Protein content of VLDL from wild-type mouse plasma (Orbitrap Fusion Lumos analysis)

Very-low-density lipoprotein (VLDL) was isolated by ultracentrifugation from pooled plasma of fasted wild-type C57BL/6 mice kept on chow, then digested and analysed by label-free mass spectrometry. VLDL are triglyceride-rich particles made by the liver around one copy of apolipoprotein B each (B-100 or, in mice, also B-48), and they pick up exchangeable apolipoproteins and other plasma proteins in the circulation.

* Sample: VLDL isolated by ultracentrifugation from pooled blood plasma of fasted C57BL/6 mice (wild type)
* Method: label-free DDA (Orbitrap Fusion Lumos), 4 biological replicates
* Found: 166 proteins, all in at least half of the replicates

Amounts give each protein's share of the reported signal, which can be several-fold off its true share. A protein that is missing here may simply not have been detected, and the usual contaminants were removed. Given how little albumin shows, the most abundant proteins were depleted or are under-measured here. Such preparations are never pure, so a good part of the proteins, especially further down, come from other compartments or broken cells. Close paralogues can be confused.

Apolipoprotein E (Apoe): 480000 ppm, usual location: secreted and extracellular space; Apolipoprotein C-III (Apoc3): 170000 ppm, usual location: secreted; Apolipoprotein A-II (Apoa2): 100000 ppm, usual location: secreted; Apolipoprotein B-100 (Apob): 69000 ppm, usual location: cytoplasm and secreted; Apolipoprotein C-IV (Apoc4): 58000 ppm, usual location: secreted; Apolipoprotein C-II (Apoc2): 32000 ppm, usual location: secreted; Apolipoprotein M (Apom): 8800 ppm, usual location: secreted; Apolipoprotein C-I (Apoc1): 8500 ppm, usual location: secreted; Fibrinogen alpha chain (Fga): 8000 ppm, usual location: secreted; Albumin (Alb): 7500 ppm, usual location: secreted; Serum amyloid A-1 protein (Saa1): 4700 ppm, usual location: secreted; Complement C3 (C3): 4400 ppm, usual location: secreted and cell surface; Apolipoprotein A-I (Apoa1): 4100 ppm, usual location: secreted; Serum amyloid A-2 protein (Saa2): 3400 ppm, usual location: secreted; Immunoglobulin heavy constant mu (Ighm): 2100 ppm, usual location: secreted and cell membrane; Beta-2-microglobulin (B2m): 1900 ppm, usual location: secreted; Fibrinogen beta chain (Fgb): 1900 ppm, usual location: secreted; Coagulation factor XIII A chain (F13a1): 1900 ppm, usual location: cytoplasm and secreted; Thymosin beta-4 (Tmsb4x): 1700 ppm, usual location: cytoplasm and cytoskeleton; Complement C4-B (C4b): 1600 ppm, usual location: secreted and cell surface; Actin, cytoplasmic 1 (Actb): 1500 ppm, usual location: cytoplasm and cytoskeleton; H-2 class I histocompatibility antigen, Q10 alpha chain (H2-Q10): 1300 ppm, usual location: membrane; Fibrinogen gamma chain (Fgg): 1300 ppm, usual location: secreted; Serum amyloid A-4 protein (Saa4): 1300 ppm, usual location: secreted; Platelet factor 4 (Pf4): 1200 ppm, usual location: secreted; Immunoglobulin kappa constant (Igkc): 1000 ppm; Major urinary protein 18 (Mup18/Mup6/Mup11): 980 ppm, usual location: secreted.
Alpha-2-HS-glycoprotein (Ahsg): 920 ppm, usual location: secreted; Prothrombin (F2): 790 ppm; Clusterin (Clu): 700 ppm, usual location: secreted and nucleus; Apolipoprotein A-IV (Apoa4): 500 ppm, usual location: secreted; Kininogen-1 (Kng1): 470 ppm, usual location: secreted and extracellular space; Inter alpha-trypsin inhibitor, heavy chain 4 (Itih4): 450 ppm, usual location: secreted; Complement factor H (Cfh): 430 ppm, usual location: secreted; Hepcidin (Hamp): 430 ppm, usual location: secreted; Serotransferrin (Tf): 400 ppm, usual location: secreted; Phospholipid transfer protein (Pltp): 320 ppm, usual location: secreted and nucleus; N-fatty-acyl-amino acid synthase/hydrolase PM20D1 (Pm20d1): 290 ppm, usual location: secreted; Alpha-synuclein (Snca): 280 ppm, usual location: cytoplasm and membrane; Acyl-CoA-binding protein (Dbi): 270 ppm, usual location: endoplasmic reticulum and Golgi; Serine protease inhibitor A3K (Serpina3k/Serpina3m): 250 ppm, usual location: secreted; Cysteine-rich protein 1 (Crip1): 250 ppm; Beta-2-glycoprotein 1 (Apoh): 220 ppm, usual location: secreted; Gelsolin (Gsn): 220 ppm, usual location: cytoplasm and cytoskeleton; Uteroglobin (Scgb1a1): 210 ppm, found in 3 of 4, usual location: secreted; Alpha-1-antitrypsin 1-2 (Serpina1b): 200 ppm, usual location: secreted; C-C motif chemokine 8 (Ccl8): 200 ppm, usual location: secreted; Serine protease inhibitor Kazal-type 1 (Spink1): 180 ppm, usual location: secreted; Properdin (Cfp): 170 ppm, usual location: secreted; Collagen alpha-2(I) chain (Col1a2): 170 ppm, usual location: secreted and extracellular space; Perilipin-3 (Plin3): 170 ppm, usual location: lipid droplet and endosome membrane; Cystatin-C (Cst3): 160 ppm, usual location: secreted; Thymosin beta-10 (Tmsb10): 160 ppm, usual location: cytoplasm and cytoskeleton; Cathelicidin antimicrobial peptide (Camp): 160 ppm, usual location: secreted and vesicle.
Vitronectin (Vtn): 160 ppm, usual location: secreted and extracellular space; Major urinary protein 17 (Mup17): 150 ppm, found in 3 of 4, usual location: secreted; Murinoglobulin-1 (Mug1): 150 ppm, usual location: secreted; Prenylcysteine oxidase 1 (Pcyox1): 140 ppm, usual location: lysosome; Glyceraldehyde-3-phosphate dehydrogenase (Gapdh): 140 ppm, usual location: cytoplasm and cytosol; Apolipoprotein A-V (Apoa5): 130 ppm, usual location: secreted and early endosome; Apolipoprotein D (Apod): 130 ppm, usual location: secreted; CD5 antigen-like (Cd5l): 120 ppm, usual location: secreted and cytoplasm; Pregnancy zone protein (Pzp): 110 ppm, usual location: secreted; Major urinary protein 2 (Mup2): 100 ppm, usual location: secreted; Alpha-2-antiplasmin (Serpinf2): 91 ppm, usual location: secreted; Peptidyl-prolyl cis-trans isomerase C (Ppic): 89 ppm, usual location: cytoplasm; Major urinary protein 1 (Mup1): 79 ppm, usual location: secreted; Perilipin-4 (Plin4): 79 ppm, usual location: cell membrane and cytoplasm; Lysozyme C-2 (Lyz2): 77 ppm, usual location: secreted; Vitamin D-binding protein (Gc): 66 ppm, usual location: secreted; Major urinary protein 20 (Mup20): 65 ppm, usual location: secreted; Coagulation factor V (F5): 64 ppm, usual location: secreted; Alpha-1-antitrypsin 1-3 (Serpina1c/Serpina1a): 62 ppm, usual location: secreted; Prothymosin alpha (Ptma): 60 ppm, usual location: nucleus; Copper transport protein ATOX1 (Atox1): 58 ppm; Alpha-1-antitrypsin 1-5 (Serpina1e): 58 ppm, usual location: secreted; Resistin-like alpha (Retnla): 58 ppm, usual location: secreted; Hemopexin (Hpx): 57 ppm, usual location: secreted; Immunoglobulin J chain (Jchain): 57 ppm, usual location: secreted; Transthyretin (Ttr): 52 ppm, usual location: secreted; Polymeric immunoglobulin receptor (Pigr): 48 ppm, usual location: cell membrane and secreted.
Ras-related protein Rap-1b (Rap1b/Rap1a): 47 ppm, usual location: cell membrane and cytoplasm; Guanylate cyclase activator 2B (Guca2b): 46 ppm, usual location: secreted; Sodium/potassium-transporting ATPase subunit gamma (Fxyd2): 45 ppm, usual location: membrane; Protein AMBP (Ambp): 42 ppm, usual location: secreted and endoplasmic reticulum; Ig gamma-2A chain C region secreted form (P01864): 42 ppm, usual location: secreted; Fatty acid-binding protein, adipocyte (Fabp4): 42 ppm, usual location: cytoplasm and nucleus; Ig alpha chain C region (P01878): 39 ppm; Serum paraoxonase/arylesterase 1 (Pon1): 39 ppm, usual location: secreted and extracellular space; Insulin-like growth factor-binding protein 4 (Igfbp4): 38 ppm, usual location: secreted; Antileukoproteinase (Slpi): 38 ppm, usual location: secreted; Lysyl oxidase homolog 1 (Loxl1): 37 ppm, usual location: secreted and extracellular space; Parathymosin (Ptms): 37 ppm; Fatty acid-binding protein, heart (Fabp3): 35 ppm, usual location: cytoplasm; Plasminogen (Plg): 34 ppm, usual location: secreted; Extracellular matrix protein 1 (Ecm1): 33 ppm, usual location: secreted and extracellular space; Collagen alpha-1(I) chain (Col1a1): 32 ppm, usual location: secreted and extracellular space; Peptidyl-prolyl cis-trans isomerase A (Ppia): 31 ppm, usual location: cytoplasm and secreted; Eukaryotic translation initiation factor 4H (Eif4h): 30 ppm, usual location: cytoplasm and perinuclear region; Histidine-rich glycoprotein (Hrg): 26 ppm, usual location: secreted; Profilin-1 (Pfn1): 25 ppm, usual location: cytoplasm and cytoskeleton; Cytochrome b5 (Cyb5a): 25 ppm, usual location: endoplasmic reticulum and microsome membrane; Histone H1.2 (H1-2): 25 ppm, found in 3 of 4, usual location: nucleus and chromosome; Retinol-binding protein 4 (Rbp4): 24 ppm, usual location: secreted; Trem-like transcript 1 protein (Treml1): 23 ppm, usual location: cell membrane and cytoplasm; Proline-rich acidic protein 1 (Prap1): 23 ppm, found in 3 of 4, usual location: secreted and endoplasmic reticulum; SH3 domain-binding glutamic acid-rich-like protein 3 (Sh3bgrl3): 22 ppm, found in 3 of 4, usual location: cytoplasm and cytosol; Ribonuclease 4 (Rnase4): 22 ppm, usual location: secreted.
Thioredoxin (Txn): 21 ppm, usual location: nucleus and cytoplasm; Cofilin-1 (Cfl1): 21 ppm, usual location: nucleus and cytoplasm; Low-density lipoprotein receptor (Ldlr): 20 ppm, usual location: cell membrane and membrane; Transforming protein RhoA (Rhoa): 20 ppm, usual location: cell membrane and cytoplasm; Major urinary protein 3 (Mup3): 19 ppm, usual location: secreted; Ubiquitin-like protein NEDD8 (Nedd8): 18 ppm, usual location: nucleus; Ras-related C3 botulinum toxin substrate 1 (Rac1/Rac2): 18 ppm, usual location: cell membrane and melanosome; Cystatin-B (Cstb): 18 ppm, usual location: cytoplasm; Bridging integrator 2 (Bin2): 17 ppm, usual location: cytoplasm and cell projection; Carboxylesterase 1C (Ces1c): 16 ppm, usual location: endoplasmic reticulum; Perilipin-1 (Plin1): 16 ppm, found in 3 of 4, usual location: endoplasmic reticulum and lipid droplet; von Willebrand factor (Vwf): 16 ppm, found in 2 of 4, usual location: secreted and extracellular space; Ig kappa chain V-II region 26-10 (P01631): 16 ppm; Fibronectin (Fn1): 15 ppm, usual location: secreted and extracellular space; C-X-C motif chemokine 5 (Cxcl5): 15 ppm, found in 3 of 4, usual location: secreted; Matrix Gla protein (Mgp): 14 ppm, usual location: secreted; Myosin-4 (Myh4/Myh8/Myh1/…): 14 ppm, found in 3 of 4, usual location: cytoplasm and myofibril; Periostin (Postn): 14 ppm, usual location: Golgi and secreted; Immunoglobulin heavy constant gamma 2B (Ighg2b): 13 ppm, found in 3 of 4, usual location: cell membrane and secreted; Alpha-1-antitrypsin 1-4 (Serpina1d): 12 ppm, usual location: secreted; Thrombospondin-1 (Thbs1): 11 ppm, found in 3 of 4, usual location: secreted and cell surface; Integrin alpha-IIb (Itga2b): 11 ppm, found in 3 of 4, usual location: membrane; Small muscular protein (Smpx): 11 ppm; Fetuin-B (Fetub): 10 ppm, usual location: secreted; Filamin-A (Flna): 9.4 ppm, found in 3 of 4, usual location: cytoplasm and cell cortex; Insulin-like 3 (Insl3): 9 ppm, usual location: secreted; Actin, gamma-enteric smooth muscle (Actg2/Acta1/Actc1/…): 9 ppm, found in 2 of 4, usual location: cytoplasm and cytoskeleton.
Eukaryotic translation initiation factor 5A-2 (Eif5a2/Eif5a): 8.8 ppm, usual location: cytoplasm and nucleus; Ig heavy chain V-III region ABE-47N (P01799): 8.7 ppm, found in 2 of 4; Myosin-9 (Myh9): 8.7 ppm, found in 2 of 4, usual location: cytoplasm and cytoskeleton; Heat shock cognate 71 kDa protein (Hspa8/Hspa2): 8.4 ppm, usual location: cytoplasm and melanosome; Mannosyl-oligosaccharide 1,2-alpha-mannosidase IA (Man1a1): 8.3 ppm, usual location: Golgi; Vasopressin-neurophysin 2-copeptin (Avp/Oxt): 8.3 ppm, found in 3 of 4, usual location: secreted; Caveolae-associated protein 2 (Cavin2): 8.3 ppm, found in 2 of 4, usual location: cytoplasm and cytosol; Integrin beta-3 (Itgb3): 8.2 ppm, usual location: cell membrane and cell projection; Antithrombin-III (Serpinc1): 8.2 ppm, usual location: secreted and extracellular space; Protein CTLA-2-alpha (Ctla2a): 8 ppm, usual location: secreted; Flavin reductase (NADPH) (Blvrb): 8 ppm, found in 3 of 4, usual location: cytoplasm; Ig lambda-1 chain C region (P01843): 8 ppm, found in 2 of 4; Costars family protein ABRACL (Abracl): 7.6 ppm, found in 2 of 4; Pro-neuropeptide Y (Npy): 7.2 ppm, found in 2 of 4, usual location: secreted and cytoplasmic vesicle; Histone H1.4 (H1-4): 6.9 ppm, found in 2 of 4, usual location: nucleus and chromosome; Ras-related protein Rab-10 (Rab10): 6.6 ppm, found in 3 of 4, usual location: cytoplasmic vesicle membrane and Golgi; C-C motif chemokine 6 (Ccl6): 6.4 ppm, found in 2 of 4, usual location: secreted; Cell division control protein 42 homolog (Cdc42): 5.9 ppm, found in 3 of 4, usual location: cell membrane and midbody; Asporin (Aspn): 5.9 ppm, found in 3 of 4, usual location: secreted and extracellular space; Osteopontin (Spp1): 5.8 ppm, found in 2 of 4, usual location: secreted; Talin-1 (Tln1): 5.8 ppm, found in 3 of 4, usual location: cell projection and ruffle membrane; Ig kappa chain V-III region PC 3741/TEPC 111 (P01660): 4.4 ppm, found in 3 of 4; Adenylate kinase isoenzyme 1 (Ak1): 3.9 ppm, found in 2 of 4, usual location: cytoplasm; Fatty acid-binding protein, liver (Fabp1): 3.9 ppm, found in 2 of 4, usual location: cytoplasm; Seminal vesicle secretory protein 5 (Svs5): 3.7 ppm, found in 3 of 4, usual location: secreted and extracellular space; Ceruloplasmin (Cp): 3.6 ppm, found in 2 of 4, usual location: secreted; Intermembrane lipid transfer protein VPS13A (Vps13a): 3.2 ppm, found in 2 of 4, usual location: mitochondrion and endoplasmic reticulum.
14-3-3 protein zeta/delta (Ywhaz): 2.4 ppm, found in 2 of 4, usual location: cytoplasm and melanosome; Seminal vesicle secretory protein 4 (Svs4): 2.3 ppm, found in 2 of 4, usual location: secreted and extracellular space; Annexin A2 (Anxa2): 1.5 ppm, found in 2 of 4, usual location: secreted and extracellular space; Transferrin receptor protein 1 (Tfrc): 1 ppm, found in 2 of 4, usual location: cell membrane and melanosome.

Exchangeable apolipoproteins, led by APOE and the APOC family, dominate the list alongside APOB-100, as expected for a triglyceride-rich lipoprotein that collects the ligands and lipase regulators governing its hydrolysis and clearance. Fibrinogen, albumin, complement and immunoglobulins point to co-isolated plasma proteins, and platelet factor 4 to some platelet carry-over, as is common in ultracentrifugal lipoprotein preparations.